UQCC2 – Ubiquinol-cytochrome c reductase complex assembly factor 2, Homo sapiens (entries 1 to 267 of 534)

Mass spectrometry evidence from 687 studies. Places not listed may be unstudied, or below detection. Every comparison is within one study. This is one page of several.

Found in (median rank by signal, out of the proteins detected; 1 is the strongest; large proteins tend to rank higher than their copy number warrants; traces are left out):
  glioblastoma primary cells; no. 480 of 3200 (1 study)
  SK-BR-3 cells; no. 780 of 5600 (3 studies, 620 to 2800)
  KYSE-270 cells; no. 1000 of 8300 (1 study)
  VL-17A cells; no. 950 of 6100 (1 study)
  right ventricle myocardium; no. 680 of 2600 (1 study)
  SU.86.86 cells; no. 1300 of 7900 (1 study)
  Flp-In T-REx 293 cells; no. 1300 of 8300 (1 study)
  mobilized peripheral blood CD34+ cells; no. 1400 of 8300 (1 study)
  HMC3 cells; no. 1500 of 8100 (2 studies, 1300 to 1700)
  pericytes (Homo sapiens with Severe acute respiratory syndrome coronavirus 2); no. 1400 of 6500 (1 study)
  DAOY cells; no. 1500 of 7000 (1 study)
  proximal tubular epithelial cells; no. 1400 of 6400 (1 study)
  leukemic stem/progenitor cells; no. 1600 of 7800 (1 study)
  N/TERT-1 keratinocytes; no. 1500 of 6900 (1 study)
  143B cells; no. 1300 of 4500 (1 study)
  AML cells; no. 1500 of 6000 (3 studies, 1200 to 2300)
  pericytes (Homo sapiens with Human immunodeficiency virus 1 with Severe acute respiratory syndrome coronavirus 2); no. 1600 of 6500 (1 study)
  OVCAR-3 cells; no. 1800 of 8700 (2 studies, 920 to 2700)
  craniopharyngioma; no. 1400 of 5300 (1 study)
  TT cells; no. 1800 of 8100 (1 study)
  KM12 cells; no. 1700 of 6700 (1 study)
  SGBS preadipocytes; no. 1000 of 2600 (1 study)
  H1299 cells; no. 1600 of 5900 (2 studies, 1400 to 1800)
  Flp-In 293 cells; no. 1800 of 7700 (1 study)
  HMy2.C1R cells; no. 1800 of 7700 (1 study)
  HEK293T cells (Homo sapiens with Severe acute respiratory syndrome coronavirus 2); no. 1500 of 5200 (1 study)
  EBC-1 cells; no. 1500 of 5000 (2 studies, 890 to 2100)
  mammary xenograft tumor (Homo sapiens with Mus musculus); no. 1900 of 8100 (1 study)
  heart left ventricle; no. 1600 of 5500 (3 studies, 1400 to 2600)
  AMO-1 cells; no. 1400 of 3900 (2 studies, 1300 to 1400)
  prefrontal cortex; no. 2100 of 8500 (1 study)
  left ventricle; no. 1600 of 5000 (5 studies, 770 to 2400)
  T-REx-293 cells; no. 1900 of 7100 (2 studies, 1600 to 2300)
  CuFi-5 cells; no. 1400 of 3700 (1 study)
  NCI-H2030 cells; no. 1900 of 6200 (1 study)
  jejunal enterocytes; no. 1900 of 6200 (1 study)
  left ventricle myocardium; no. 1300 of 2700 (2 studies, 950 to 1600)
  iPSC-derived midbrain dopaminergic neurons; no. 2000 of 6800 (2 studies, 1700 to 2300)
  prostate cancer organoids; no. 2000 of 7100 (1 study)
  aortic smooth muscle cells; no. 1800 of 5300 (1 study)
  Merkel cell carcinoma xenograft tumor (Homo sapiens with Mus musculus); no. 2500 of 11000 (1 study)
  microglia; no. 2100 of 7200 (1 study)
  HGEK-16 gingival keratinocytes (Homo sapiens with Aggregatibacter actinomycetemcomitans); no. 1400 of 3300 (1 study)
  LP-1 cells; no. 2200 of 8100 (1 study)
  SaOS-2 cells; no. 1800 of 5400 (2 studies, 640 to 3000)
  astrocytes (Homo sapiens with Human immunodeficiency virus 1 with Severe acute respiratory syndrome coronavirus 2); no. 1900 of 5600 (1 study)
  bone marrow plasma cells; no. 1600 of 3900 (1 study)
  sensorimotor cortex; no. 1400 of 3200 (1 study)
  double-positive cells; no. 1900 of 5800 (1 study)
  pericytes; no. 2100 of 6500 (1 study)
  left atrium; no. 1900 of 5300 (1 study)
  C3A cells; no. 1500 of 3400 (1 study)
  COR-L24 cells; no. 2400 of 8500 (1 study)
  myocardium; no. 1400 of 2800 (1 study)
  RC-K8 cells; no. 2300 of 7800 (1 study)
  neurons; no. 2000 of 5800 (1 study)
  cerebral cortex; no. 1900 of 5500 (2 studies, 1400 to 2500)
  soleus muscle; no. 1800 of 4700 (2 studies)
  lung adenocarcinoma cells; no. 2200 of 7100 (2 studies, 1000 to 3400)
  cholangiocytes; no. 2300 of 7500 (1 study)
  iPSC-derived cardiomyocytes; no. 2100 of 6100 (6 studies, 1400 to 3900)
  colorectal tumor; no. 2400 of 8000 (2 studies, 2200 to 2600)
  HepaRG cells; no. 1300 of 2200 (2 studies, 1200 to 1300)
  heart; no. 1500 of 3100 (4 studies, 920 to 2400)
  middle temporal gyrus; no. 1500 of 3200 (1 study)
  AsPC-1 cells; no. 2200 of 6700 (1 study)
  teratoma; no. 1600 of 3400 (1 study)
  OVSAHO cells; no. 1900 of 5000 (1 study)
  NCI-H1650 cells; no. 1600 of 3300 (1 study)
  bile duct; no. 1800 of 4600 (1 study)
  right atrium; no. 2000 of 5200 (2 studies, 1900 to 2000)
  liver spheroids; no. 2100 of 5900 (1 study)
  astrocytes (Homo sapiens with Severe acute respiratory syndrome coronavirus 2); no. 2000 of 5600 (1 study)
  prostate cancer cells; no. 2500 of 8400 (2 studies, 1700 to 3300)
  interventricular septum; no. 2000 of 5400 (1 study)
  Huh7 xenograft tumor (Homo sapiens with Mus musculus); no. 1800 of 4400 (1 study)
  jejunal enteroids; no. 2300 of 6700 (1 study)
  HEK293 cells; no. 2300 of 7000 (34 studies, middle half 2200 to 2900)
  Huh7 cells (Homo sapiens with MERS coronavirus); no. 2300 of 6900 (1 study)
  Hs 578T cells; no. 2200 of 5800 (1 study)
  neural progenitor cells; no. 2300 of 6500 (4 studies, 1300 to 2800)
  HEK293 Flp-In cells; no. 2600 of 8400 (1 study)
  induced hepatocytes; no. 2200 of 5900 (1 study)
  H1975 cells; no. 1600 of 3000 (1 study)
  Huh7 cells; no. 2500 of 7500 (8 studies, middle half 1800 to 3200)
  22Rv1 cells; no. 2200 of 6000 (5 studies, 1800 to 3200)
  HUVEC-CS cells; no. 2200 of 5900 (1 study)
  left atrial appendage; no. 1300 of 2200 (1 study)
  U-87 MG cells; no. 2600 of 7900 (2 studies, 2100 to 3000)
  HGEK-16 gingival keratinocytes (Homo sapiens with Aggregatibacter aphrophilus with Aggregatibacter actinomycetemcomitans); no. 1700 of 3300 (1 study)
  THP-1 macrophages; no. 2200 of 5600 (4 studies, 1200 to 4600)
  SK-N-BE(2)-C cells; no. 2000 of 4700 (1 study)
  RCC4 cells; no. 2400 of 6300 (1 study)
  HGEK-16 gingival keratinocytes; no. 1600 of 3100 (1 study)
  DKFZ-BT66 cells; no. 2200 of 5700 (1 study)
  H460 cells; no. 2100 of 4800 (2 studies, 870 to 3200)
  HepG2 cells; no. 2300 of 6000 (20 studies, middle half 1800 to 3400)
  jejunal mucosa; no. 2400 of 6400 (1 study)
  cultured breast cell line; no. 2500 of 6900 (1 study)
  AC16 cells; no. 2400 of 6500 (2 studies, 2200 to 2600)
  HGEK-16 gingival keratinocytes (Homo sapiens with Aggregatibacter aphrophilus); no. 1700 of 3300 (1 study)
  HaCaT cells; no. 2800 of 8400 (3 studies, 2500 to 3300)
  colorectal cancer organoids; no. 2400 of 6300 (2 studies, 1700 to 3100)
  skeletal muscle; no. 1600 of 2800 (6 studies, 1100 to 2000)
  differentiated neural progenitor cells; no. 2300 of 5900 (1 study)
  OPM-2 cells; no. 2700 of 8100 (1 study)
  DKFZ-BT40 cells; no. 2300 of 5600 (1 study)
  A375R cells; no. 2300 of 5600 (1 study)
  colorectal adenoma; no. 2400 of 6300 (2 studies, 2100 to 2700)
  adrenal medulla; no. 1500 of 2400 (1 study)
  cardiac microtissue; no. 1800 of 3300 (1 study)
  BE(2)-C cells; no. 2300 of 5400 (2 studies, 2200 to 2400)
  LS174T cells; no. 2400 of 6000 (1 study)
  induced neurons; no. 2700 of 7600 (3 studies, 2000 to 6300)
  SH-SY5Y cells; no. 2700 of 7500 (11 studies, middle half 2500 to 3900)
  RPE-1 cells; no. 2100 of 4600 (1 study)
  MCF-7 cells; no. 2500 of 6500 (18 studies, middle half 2300 to 3000)
  epidermis of skin equivalent; no. 1900 of 3700 (1 study)
  lymphoma cell lines; no. 3000 of 9100 (1 study)
  H441 cells; no. 2800 of 7700 (2 studies, 2700 to 2900)
  T-ALL cells; no. 2800 of 7500 (1 study)
  PC-3 cells; no. 2700 of 7200 (6 studies, 2100 to 3400)
  VCaP cells; no. 2500 of 6300 (2 studies, 1500 to 3600)
  skin fibroblasts; no. 2800 of 7300 (2 studies, 2500 to 3000)
  T47D cells; no. 2500 of 5900 (3 studies, 2000 to 2900)
  brown adipocytes; no. 1800 of 3100 (1 study)
  SW620 cells; no. 2800 of 7200 (2 studies, 2500 to 3000)
  BT40 cells; no. 2200 of 4600 (1 study)
  kidney organoids; no. 2000 of 3800 (2 studies, 1600 to 2400)
  intrahepatic cholangiocarcinoma cell lines; no. 1700 of 2700 (1 study)
  adrenal gland; no. 2600 of 6300 (3 studies, 2200 to 3600)
  Calu-3 cells; no. 2800 of 7400 (2 studies, 2800 to 2900)
  bronchial epithelial cells; no. 2000 of 3700 (1 study)
  HL-60 cells; no. 2500 of 5500 (2 studies, 2100 to 2800)
  gastric cancer cell lines; no. 2900 of 7500 (1 study)
  MD55A3 cells; no. 2900 of 7700 (1 study)
  1BR3-hTERT cells; no. 2900 of 7400 (1 study)
  MEG-01 cells; no. 2800 of 7300 (2 studies, 2800 to 2900)
  iPSC-derived cardiac cells; no. 2800 of 6800 (1 study)
  osteosarcoma cells; no. 2800 of 7100 (1 study)
  NALM-6 cells; no. 3000 of 8100 (1 study)
  hematopoietic stem cells; no. 2000 of 3500 (1 study)
  monocyte-derived macrophages; no. 2500 of 5700 (3 studies, 1300 to 3700)
  valve interstitial cells; no. 2900 of 7600 (1 study)
  prostate tumor orthograft (Homo sapiens with Mus musculus); no. 1800 of 3000 (1 study)
  right atrial appendage; no. 2100 of 3900 (1 study)
  JHOC-5 cells; no. 2800 of 6900 (2 studies, 2400 to 3200)
  451Lu cells; no. 2100 of 4000 (1 study)
  RKO cells; no. 2800 of 7000 (5 studies, 1500 to 3600)
  Caco-2 cells (Homo sapiens with Severe acute respiratory syndrome coronavirus 2); no. 2400 of 4900 (3 studies, 2400 to 3900)
  A1847 cells; no. 2200 of 4400 (1 study)
  SF188 cells; no. 1800 of 2800 (1 study)
  embryonic stem cells; no. 3100 of 8100 (4 studies, 1900 to 5400)
  iPSC-derived macrophages; no. 2500 of 5300 (3 studies, 2400 to 5200)
  T24 cells; no. 2600 of 5700 (3 studies, 2100 to 3600)
  HSC-6 cells; no. 1900 of 3200 (1 study)
  intracellular in epithelial cells (Pseudomonas aeruginosa with Homo sapiens); no. 2200 of 4200 (1 study)
  iPSC-derived cardiomyocyte differentiation culture; no. 2300 of 4400 (1 study)
  amniotic fluid cells; no. 1800 of 2700 (1 study)
  A375 cells; no. 2800 of 6800 (7 studies, 1600 to 4900)
  Purkinje cells; no. 2000 of 3400 (1 study)
  HEK293T cells; no. 2600 of 5800 (29 studies, middle half 2300 to 3200)
  HT-29 cells; no. 3000 of 7500 (5 studies, 1600 to 4300)
  K562 cells; no. 2800 of 6500 (16 studies, middle half 2400 to 3200)
  H1944 cells; no. 1800 of 2700 (1 study)
  BT-20 cells; no. 2700 of 6000 (2 studies, 2100 to 3400)
  OV231 cells; no. 3000 of 7200 (1 study)
  OKF6/TERT1 cells; no. 2200 of 4100 (1 study)
  skin organoid epidermis; no. 2900 of 7100 (1 study)
  SK-N-BE(2) cells; no. 2800 of 6600 (2 studies, 1900 to 3800)
  peripheral blood AML blasts; no. 2600 of 5500 (1 study)
  CD4+ T cells; no. 3100 of 7700 (2 studies, 2200 to 4000)
  A549 cells (Homo sapiens with Influenza A virus); no. 3300 of 8800 (2 studies, 3200 to 3500)
  AC16 cells (Homo sapiens with Severe acute respiratory syndrome coronavirus 2); no. 2300 of 4400 (1 study)
  NT2-D1 cells; no. 2500 of 4800 (1 study)
  HPAC cells; no. 2800 of 6100 (1 study)
  PEO1 cells; no. 2800 of 6300 (1 study)
  white matter; no. 3000 of 6900 (1 study)
  Panc-1 cells; no. 2900 of 6600 (5 studies, 2700 to 3900)
  MCF7 and T47D cells; no. 3100 of 7400 (1 study)
  Huh7 cells (Homo sapiens with Severe acute respiratory syndrome coronavirus 2); no. 3100 of 7600 (1 study)
  THP-1 cells; no. 2800 of 6000 (9 studies, middle half 2500 to 3700)
  colon cancer cells; no. 2800 of 6100 (1 study)
  rectal cancer; no. 2300 of 4000 (1 study)
  GAMG cells; no. 3000 of 7000 (2 studies, 2400 to 3600)
  endothelial colony forming cells; no. 3300 of 8300 (1 study)
  HEL92.1.7 cells; no. 2800 of 5800 (1 study)
  KURAMOCHI cells; no. 2600 of 5100 (1 study)
  BLM cells; no. 3200 of 7700 (1 study)
  cerebral organoids; no. 3000 of 6800 (5 studies, 1600 to 5100)
  HCT116 cells; no. 2900 of 6100 (22 studies, middle half 2300 to 4000)
  brain; no. 2500 of 4700 (3 studies, 1700 to 3400)
  peripheral blood leukemia cells; no. 2800 of 5600 (3 studies, 2600 to 2900)
  liver metastasis; no. 3100 of 7000 (1 study)
  entorhinal cortex; no. 2600 of 4800 (1 study)
  OCI-AML3 cells; no. 2400 of 4300 (1 study)
  HAP1 cells; no. 3100 of 7200 (8 studies, middle half 2900 to 3700)
  AGS cells; no. 2700 of 5300 (3 studies, 2600 to 3700)
  kidney cortex; no. 2900 of 6200 (1 study)
  astrocytes; no. 2600 of 4800 (2 studies, 2500 to 2700)
  WM239A cells; no. 3200 of 7200 (1 study)
  hippocampus; no. 2400 of 4200 (3 studies, 2400 to 3000)
  breast tumor; no. 2800 of 5700 (2 studies, 1200 to 4400)
  HPAF-II cells; no. 2200 of 3400 (2 studies, 1200 to 3200)
  granulosa cells; no. 2500 of 4600 (2 studies, 1800 to 3300)
  giant cell tumor of bone cells; no. 3100 of 7000 (1 study)
  293T cells (Homo sapiens with Severe acute respiratory syndrome coronavirus 2); no. 3300 of 7600 (1 study)
  SK-OV-3 cells; no. 2300 of 3900 (1 study)
  293T cells; no. 3300 of 7600 (1 study)
  iPSC-derived astrocytes; no. 3100 of 6800 (3 studies, 2200 to 4600)
  SK-MEL-2 cells; no. 3000 of 6600 (1 study)
  MDA-MB-231 cells; no. 2600 of 4900 (21 studies, middle half 2000 to 3100)
  GP2d cells; no. 3000 of 6200 (1 study)
  mature monocyte-derived dendritic cells (Homo sapiens with human herpesvirus 1); no. 2300 of 3800 (1 study)
  medulloblastoma; no. 3200 of 7200 (1 study)
  diffuse intrinsic pontine glioma cells; no. 2200 of 3300 (1 study)
  Caco-2 cells; no. 2700 of 5200 (3 studies, 2400 to 3800)
  stem cell-derived cerebral organoids; no. 2800 of 5600 (1 study)
  LGG275 astrocytoma cells; no. 2800 of 5300 (1 study)
  substantia nigra; no. 2700 of 5000 (2 studies, 1900 to 3500)
  HMEC-1 cells; no. 2200 of 3300 (1 study)
  glioblastoma cells; no. 3200 of 7200 (3 studies, 2400 to 4200)
  premotor cortex; no. 2300 of 3700 (1 study)
  urothelial cells (Homo sapiens with BK polyomavirus); no. 3300 of 7500 (1 study)
  monocyte-derived mature dendritic cells (Homo sapiens with Human alphaherpesvirus 2); no. 2400 of 3900 (1 study)
  U2OS cells; no. 3100 of 6500 (12 studies, middle half 2100 to 3400)
  BT-474 cells; no. 2900 of 5800 (4 studies, 2200 to 4300)
  occipital cortex; no. 2400 of 3800 (1 study)
  iPSC-derived dopaminergic neurons; no. 3600 of 8800 (1 study)
  HSMM-C3 cells; no. 2500 of 4100 (1 study)
  Huh7 cells (Homo sapiens with SARS coronavirus); no. 3100 of 6500 (1 study)
  colon organoids; no. 3300 of 7500 (1 study)
  imBMEP-A cells; no. 2300 of 3500 (1 study)
  CD4+CCR6+ T cells; no. 2700 of 5000 (1 study)
  Calu-3 cells (Homo sapiens with Severe acute respiratory syndrome coronavirus 2); no. 3300 of 7400 (3 studies, 2700 to 3400)
  A431/CCKBR cells; no. 2300 of 3500 (1 study)
  MOLM-13 cells; no. 3400 of 7600 (2 studies, 3300 to 3400)
  SNU-C5 cells (Homo sapiens with Escherichia coli); no. 3700 of 9100 (1 study)
  colon goblet cells; no. 3200 of 6800 (1 study)
  B cells; no. 2700 of 4900 (2 studies, 1000 to 4400)
  iPSC-derived neuronal cells; no. 3400 of 7600 (1 study)
  A549 cells; no. 3400 of 7400 (13 studies, middle half 3000 to 4200)
  QBI-293 cells; no. 3300 of 7000 (1 study)
  LNCaP cells; no. 3200 of 6600 (3 studies, 1900 to 6000)
  SEM cells; no. 3600 of 8100 (1 study)
  peripheral blood mononuclear cells; no. 3100 of 6300 (2 studies, 2100 to 4100)
  urothelial cells; no. 3400 of 7500 (1 study)
  HT-1080 cells; no. 3600 of 8200 (3 studies, 2800 to 3800)
  GSC456 glioblastoma stem cells; no. 3300 of 7000 (1 study)
  SNU-C5 cells; no. 3500 of 8000 (1 study)
  PL-21 cells; no. 3000 of 5700 (1 study)
  temporal cortex; no. 2800 of 4800 (2 studies, 2700 to 2800)
  monocyte-derived mature dendritic cells (Homo sapiens with Human alphaherpesvirus 1); no. 2500 of 3900 (1 study)
  Expi293F cells; no. 2300 of 3400 (1 study)
  frontal cortex; no. 3000 of 5500 (2 studies, 2500 to 3400)
  KMS-34 cells; no. 2700 of 4700 (1 study)
  LX-2 cells; no. 3400 of 7300 (2 studies, 3200 to 3600)
  cortical organoids; no. 2800 of 4900 (1 study)
  ME-1 cells; no. 3000 of 5800 (1 study)
  memory T cells; no. 3000 of 5500 (1 study)
  bone marrow mesenchymal stem cells; no. 3400 of 7100 (1 study)
  SW480 cells; no. 3600 of 7900 (5 studies, 2500 to 4400)
  iPSC-derived neurons; no. 3500 of 7400 (4 studies, 2100 to 5100)
  BT-549 cells; no. 3400 of 7200 (2 studies, 2600 to 4300)
  cultured cancer cells; no. 3700 of 8300 (1 study)
  N/TERT keratinocytes; no. 2800 of 4700 (1 study)
  Jurkat cells; no. 3300 of 6500 (10 studies, middle half 2700 to 3500)